Title: Primary metabolites in blood plasma of male diet-induced obese C57BL/6J mice given saline

Male C57BL/6J mice kept on a 60% fat diet to induce obesity received daily intraperitoneal saline for 12 days, as controls for treatment with fibroblast growth factor 21 (FGF21), a liver-derived hormone that regulates energy and nutrient metabolism. Trunk-blood plasma was taken at necropsy. Small polar compounds such as sugars, amino acids, organic acids and free fatty acids were derivatized and profiled by gas chromatography–time-of-flight mass spectrometry.

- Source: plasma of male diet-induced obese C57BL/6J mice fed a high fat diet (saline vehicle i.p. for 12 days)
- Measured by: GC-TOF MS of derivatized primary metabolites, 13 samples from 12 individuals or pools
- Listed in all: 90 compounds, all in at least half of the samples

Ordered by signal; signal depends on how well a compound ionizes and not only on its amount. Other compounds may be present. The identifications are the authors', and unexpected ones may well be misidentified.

- Glucose
- Urea
- Lactic acid
- Alanine
- Cholesterol
- Stearic acid
- Phosphate
- Pyroglutamic acid
- Glycerol
- Oxalic acid
- Glycine
- Citric acid
- Benzoic acid
- Leucine
- Palmitic acid
- Isoleucine
- Glutamine
- Serine
- Tyrosine
- 3-Hydroxybutyric acid
- Mannose
- Lysine
- Taurine
- Pyrophosphate
- Pelargonic acid
- Lauric acid
- Threonine
- Hippuric acid
- myo-Inositol
- Ethanolamine
- 2-Ketoisocaproic acid
- Phenylalanine
- Shikimic acid
- Ornithine
- Pyruvic acid
- Nicotinic acid
- Parabanic acid
- Creatinine
- 2-Aminobutyric acid
- Proline
- Methionine
- 1,3-Propanediol
- Oxamic acid
- Glutamic acid
- Sorbitol
- Glycerol 3-phosphate
- Malic acid
- Tryptophan
- Aminomalonic acid
- Glycolic acid
- Oleic acid
- Isocitric acid
- Aspartic acid
- Allantoic acid
- Heptadecanoic acid
- Pseudouridine
- Arachidonic acid
- 3-Phosphoglyceric acid
- IMP
- AMP
- Phosphoenolpyruvic acid
- Capric acid
- Octanol
- Hexuronic acid
- Glyceric acid
- 2-Oxoglutaric acid
- Fumaric acid
- Linoleic acid
- Myristic acid
- Threonic acid
- 2,4-Diaminobutyric acid
- Erythritol
- Succinic acid
- Glucose 1-phosphate
- Uric acid
- Thymidine
- Uracil
- Indole-3-lactic acid
- Isothreonic acid
- Glucose 6-phosphate
- Fucose
- Thymine
- 2-Aminoadipic acid
- Palmitoleic acid
- Sucrose
- 2-Hydroxyglutaric acid
- Asparagine
- Cysteine
- Isoribose
- Ribonic acid

The top of the list is glucose, urea, lactate and alanine, the main circulating carbohydrate fuels and nitrogen carriers. Cholesterol and long-chain free fatty acids such as stearic and palmitic acid rank highly, consistent with obese animals on a high-fat diet. Benzoic, hippuric and shikimic acids are likely of dietary or microbial origin. The 13 replicate samples came from 12 mice, so one animal is represented twice.